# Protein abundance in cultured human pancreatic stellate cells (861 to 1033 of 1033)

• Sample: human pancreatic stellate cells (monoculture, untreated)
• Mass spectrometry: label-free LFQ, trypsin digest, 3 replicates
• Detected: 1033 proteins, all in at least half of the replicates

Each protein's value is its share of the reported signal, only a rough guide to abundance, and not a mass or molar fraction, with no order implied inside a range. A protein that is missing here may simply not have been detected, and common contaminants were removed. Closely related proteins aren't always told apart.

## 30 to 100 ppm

| Gene | Accession | Description |
| --- | --- | --- |
| AHNAK2 | Q8IVF2 | Protein AHNAK2 |
| AKT1S1 | Q96B36 | Proline-rich AKT1 substrate 1 |
| BLMH | Q13867 | Bleomycin hydrolase |
| BUD31 | P41223 | Protein BUD31 homolog |
| CAMK2G | Q13555 | Calcium/calmodulin-dependent protein kinase type II subunit gamma |
| CCDC25 | Q86WR0 | Coiled-coil domain-containing protein 25 |
| CHORDC1 | Q9UHD1 | Cysteine and histidine-rich domain-containing protein 1 |
| CNDP2 | Q96KP4 | Cytosolic non-specific dipeptidase |
| COPA | P53621 | Coatomer subunit alpha |
| CUL1 | Q13616 | Cullin-1 |
| DAZAP1 | Q96EP5 | DAZ-associated protein 1 |
| DCTN6 | O00399 | Dynactin subunit 6 |
| DDAH1 | O94760 | N(G),N(G)-dimethylarginine dimethylaminohydrolase 1 |
| DDX17 | Q92841 | Probable ATP-dependent RNA helicase DDX17 |
| DDX42 | Q86XP3 | ATP-dependent RNA helicase DDX42 |
| DECR1 | Q16698 | 2,4-dienoyl-CoA reductase [(3E)-enoyl-CoA-producing], mitochondrial |
| DIABLO | Q9NR28 | Diablo IAP-binding mitochondrial protein |
| DNAJB11 | Q9UBS4 | DnaJ homolog subfamily B member 11 |
| DNAJC2 | Q99543 | DnaJ homolog subfamily C member 2 |
| DNAJC3 | Q13217 | DnaJ homolog subfamily C member 3 |
| ECH1 | Q13011 | Delta(3,5)-Delta(2,4)-dienoyl-CoA isomerase, mitochondrial |
| EIF2AK2 | P19525 | Interferon-induced, double-stranded RNA-activated protein kinase |
| EIF3B | P55884 | Eukaryotic translation initiation factor 3 subunit B |
| EIF4G1 | Q04637 | Eukaryotic translation initiation factor 4 gamma 1 |
| FXR1 | P51114 | RNA-binding protein FXR1 |
| GCLM | P48507 | Glutamate--cysteine ligase regulatory subunit |
| GGCT | O75223 | Gamma-glutamylcyclotransferase |
| GLRX3 | O76003 | Glutaredoxin-3 |
| GSPT1 | P15170 | Eukaryotic peptide chain release factor GTP-binding subunit ERF3A |
| GSS | P48637 | Glutathione synthetase |
| GTF2F2 | P13984 | General transcription factor IIF subunit 2 |
| GUK1 | Q16774 | Guanylate kinase |
| HADHA | P40939 | Trifunctional enzyme subunit alpha, mitochondrial |
| HDDC2 | Q7Z4H3 | 5'-deoxynucleotidase HDDC2 |
| HDGF | P51858 | Hepatoma-derived growth factor |
| HDGFL2 | Q7Z4V5 | Hepatoma-derived growth factor-related protein 2 |
| HK1 | P19367 | Hexokinase-1 |
| HNRNPA0 | Q13151 | Heterogeneous nuclear ribonucleoprotein A0 |
| HNRNPF | P52597 | Heterogeneous nuclear ribonucleoprotein F |
| HNRNPH3 | P31942 | Heterogeneous nuclear ribonucleoprotein H3 |
| HNRNPUL1 | Q9BUJ2 | Heterogeneous nuclear ribonucleoprotein U-like protein 1 |
| HNRNPUL2 | Q1KMD3 | Heterogeneous nuclear ribonucleoprotein U-like protein 2 |
| ILF2 | Q12905 | Interleukin enhancer-binding factor 2 |
| ILK | Q13418 | Scaffold protein ILK |
| IST1 | P53990 | IST1 homolog |
| ITGB1 | P05556 | Integrin beta-1 |
| IVD | P26440 | Isovaleryl-CoA dehydrogenase, mitochondrial |
| KARS1 | Q15046 | Lysine--tRNA ligase |
| KTN1 | Q86UP2 | Kinectin |
| LARS1 | Q9P2J5 | Leucine--tRNA ligase, cytoplasmic |
| LGALS3 | P17931 | Galectin-3 |
| LRRC59 | Q96AG4 | Leucine-rich repeat-containing protein 59 |
| LSM14A | Q8ND56 | Protein LSM14 homolog A |
| LSM3 | P62310 | U6 snRNA-associated Sm-like protein LSm3 |
| LXN | Q9BS40 | Latexin |
| MACF1 | Q9UPN3 | Microtubule-actin cross-linking factor 1, isoforms 1/2/3/4/5 |
| MAT2A | P31153 | S-adenosylmethionine synthase isoform type-2 |
| MCTS1/MCTS2 | Q9ULC4 | Malignant T-cell-amplified sequence 1 |
| MTHFD1 | P11586 | C-1-tetrahydrofolate synthase, cytoplasmic |
| MYO1B | O43795 | Unconventional myosin-Ib |
| NAA15 | Q9BXJ9 | N-alpha-acetyltransferase 15, NatA auxiliary subunit |
| NAE1 | Q13564 | NEDD8-activating enzyme E1 regulatory subunit |
| NAMPT | P43490 | Nicotinamide phosphoribosyltransferase |
| NASP | P49321 | Nuclear autoantigenic sperm protein |
| NECAP2 | Q9NVZ3 | Adaptin ear-binding coat-associated protein 2 |
| NPEPPS | P55786 | Puromycin-sensitive aminopeptidase |
| NUDT2 | P50583 | Bis(5'-nucleosyl)-tetraphosphatase [asymmetrical] |
| OLA1 | Q9NTK5 | Obg-like ATPase 1 |
| PCBP1 | Q15365 | Poly(rC)-binding protein 1 |
| PFKM | P08237 | ATP-dependent 6-phosphofructokinase, muscle type |
| PLOD2 | O00469 | Procollagen-lysine,2-oxoglutarate 5-dioxygenase 2 |
| PMM2 | O15305 | Phosphomannomutase 2 |
| PPID | Q08752 | Peptidyl-prolyl cis-trans isomerase D |
| PPIH | O43447 | Peptidyl-prolyl cis-trans isomerase H |
| PPP1CA/PPP1CC | P62136 | Serine/threonine-protein phosphatase PP1-alpha catalytic subunit |
| PPT1 | P50897 | Palmitoyl-protein thioesterase 1 |
| PRKACA | P17612 | cAMP-dependent protein kinase catalytic subunit alpha |
| PRKAR2A | P13861 | cAMP-dependent protein kinase type II-alpha regulatory subunit |
| PSMB1 | P20618 | Proteasome subunit beta type-1 |
| PSMC2 | P35998 | 26S proteasome regulatory subunit 7 |
| PSMC5 | P62195 | 26S proteasome regulatory subunit 8 |
| PSMC6 | P62333 | 26S proteasome regulatory subunit 10B |
| PXN | P49023 | Paxillin |
| PYCR1 | P32322 | Pyrroline-5-carboxylate reductase 1, mitochondrial |
| RAC1/RAC3/RAC2 | P63000 | Ras-related C3 botulinum toxin substrate 1 |
| RAP1B/RAP1BL/RAP1A | P61224 | Ras-related protein Rap-1b |
| RARS1 | P54136 | Arginine--tRNA ligase, cytoplasmic |
| RBBP7 | Q16576 | Histone-binding protein RBBP7 |
| RBM14 | Q96PK6 | RNA-binding protein 14 |
| RECQL | P46063 | ATP-dependent DNA helicase Q1 |
| REEP5 | Q00765 | Receptor expression-enhancing protein 5 |
| RHOC | P08134 | Rho-related GTP-binding protein RhoC |
| RTCA | O00442 | RNA 3'-terminal phosphate cyclase |
| SARNP | P82979 | SAP domain-containing ribonucleoprotein |
| SEC23IP | Q9Y6Y8 | SEC23-interacting protein |
| SF3A1 | Q15459 | Splicing factor 3A subunit 1 |
| SF3A3 | Q12874 | Splicing factor 3A subunit 3 |
| SH3GLB1 | Q9Y371 | Endophilin-B1 |
| SKP1 | P63208 | S-phase kinase-associated protein 1 |
| SNRNP70 | P08621 | U1 small nuclear ribonucleoprotein 70 kDa |
| SPECC1L | Q69YQ0 | Cytospin-A |
| STAT1 | P42224 | Signal transducer and activator of transcription 1-alpha/beta |
| TARDBP | Q13148 | TAR DNA-binding protein 43 |
| TARS1 | P26639 | Threonine--tRNA ligase 1, cytoplasmic |
| THUMPD1 | Q9NXG2 | THUMP domain-containing protein 1 |
| TIGAR | Q9NQ88 | Fructose-2,6-bisphosphatase TIGAR |
| TNS3 | Q68CZ2 | Tensin-3 |
| TPP2 | P29144 | Tripeptidyl-peptidase 2 |
| UFC1 | Q9Y3C8 | Ubiquitin-fold modifier-conjugating enzyme 1 |
| VTA1 | Q9NP79 | Vacuolar protein sorting-associated protein VTA1 homolog |
| ZNRD2 | O60232 | Protein ZNRD2 |
| ZRANB2 | O95218 | Zinc finger Ran-binding domain-containing protein 2 |

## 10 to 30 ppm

| Symbol | Accession | Protein name |
| --- | --- | --- |
| ABCF1 | Q8NE71 | ATP-binding cassette sub-family F member 1 |
| ACAT2 | Q9BWD1 | Acetyl-CoA acetyltransferase, cytosolic |
| AKAP12 | Q02952 | A-kinase anchor protein 12 |
| AKR1A1 | P14550 | Aldo-keto reductase family 1 member A1 |
| BLVRA | P53004 | Biliverdin reductase A |
| CD2AP | Q9Y5K6 | CD2-associated protein |
| CNOT3 | O75175 | CCR4-NOT transcription complex subunit 3 |
| DARS1 | P14868 | Aspartate--tRNA ligase, cytoplasmic |
| DCTN1 | Q14203 | Dynactin subunit 1 |
| EHD1 | Q9H4M9 | EH domain-containing protein 1 |
| EIF3C/EIF3CL | Q99613 | Eukaryotic translation initiation factor 3 subunit C |
| EIF3H | O15372 | Eukaryotic translation initiation factor 3 subunit H |
| EIF5B | O60841 | Eukaryotic translation initiation factor 5B |
| EPB41L2 | O43491 | Band 4.1-like protein 2 |
| FAM136A | Q96C01 | Protein FAM136A |
| GART | P22102 | Trifunctional purine biosynthetic protein adenosine-3 |
| HADHB | P55084 | Trifunctional enzyme subunit beta, mitochondrial |
| HMGB3 | O15347 | High mobility group protein B3 |
| IDH2 | P48735 | Isocitrate dehydrogenase [NADP], mitochondrial |
| IDH3A | P50213 | Isocitrate dehydrogenase [NAD] subunit alpha, mitochondrial |
| LONP1 | P36776 | Lon protease homolog, mitochondrial |
| LTA4H | P09960 | Leukotriene A-4 hydrolase |
| LUC7L2 | Q9Y383 | Putative RNA-binding protein Luc7-like 2 |
| METAP2 | P50579 | Methionine aminopeptidase 2 |
| NPLOC4 | Q8TAT6 | Nuclear protein localization protein 4 homolog |
| NSUN2 | Q08J23 | RNA cytosine C(5)-methyltransferase NSUN2 |
| PAICS | P22234 | Bifunctional phosphoribosylaminoimidazole carboxylase/phosphoribosylaminoimidazole succinocarboxamide synthetase |
| PARP1 | P09874 | Poly [ADP-ribose] polymerase 1 |
| PDCD5 | O14737 | Programmed cell death protein 5 |
| PGP | A6NDG6 | Glycerol-3-phosphate phosphatase |
| PHF6 | Q8IWS0 | PHD finger protein 6 |
| POFUT1 | Q9H488 | GDP-fucose protein O-fucosyltransferase 1 |
| PPM1G | O15355 | Protein phosphatase 1G |
| PRKDC | P78527 | DNA-dependent protein kinase catalytic subunit |
| PSMD12 | O00232 | 26S proteasome non-ATPase regulatory subunit 12 |
| PYGB | P11216 | Glycogen phosphorylase, brain form |
| RUVBL2 | Q9Y230 | RuvB-like 2 |
| SDHA | P31040 | Succinate dehydrogenase [ubiquinone] flavoprotein subunit, mitochondrial |
| SERPINB1 | P30740 | Leukocyte elastase inhibitor |
| SLK | Q9H2G2 | STE20-like serine/threonine-protein kinase |
| SNX2 | O60749 | Sorting nexin-2 |
| SNX3 | O60493 | Sorting nexin-3 |
| STUB1 | Q9UNE7 | E3 ubiquitin-protein ligase CHIP |
| SWAP70 | Q9UH65 | Switch-associated protein 70 |
| TCOF1 | Q13428 | Treacle protein |
| TES | Q9UGI8 | Testin |
| TPR | P12270 | Nucleoprotein TPR |
| TRIM25 | Q14258 | E3 ubiquitin/ISG15 ligase TRIM25 |
| TTC1 | Q99614 | Tetratricopeptide repeat protein 1 |
| UBA2 | Q9UBT2 | SUMO-activating enzyme subunit 2 |
| UBAP2L | Q14157 | Ubiquitin-associated protein 2-like |
| ZC3H15 | Q8WU90 | Zinc finger CCCH domain-containing protein 15 |
| ZMAT2 | Q96NC0 | Zinc finger matrin-type protein 2 |

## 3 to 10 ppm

| Gene | Accession | Protein name |
| --- | --- | --- |
| ACADM | P11310 | Medium-chain specific acyl-CoA dehydrogenase, mitochondrial |
| CKAP5 | Q14008 | Cytoskeleton-associated protein 5 |
| DTYMK | P23919 | Thymidylate kinase |
| GMPS | P49915 | GMP synthase [glutamine-hydrolyzing] |
| MATR3 | P43243 | Matrin-3 |
| NOLC1 | Q14978 | Nucleolar and coiled-body phosphoprotein 1 |
| PSMD11 | O00231 | 26S proteasome non-ATPase regulatory subunit 11 |
| RPA1 | P27694 | Replication protein A 70 kDa DNA-binding subunit |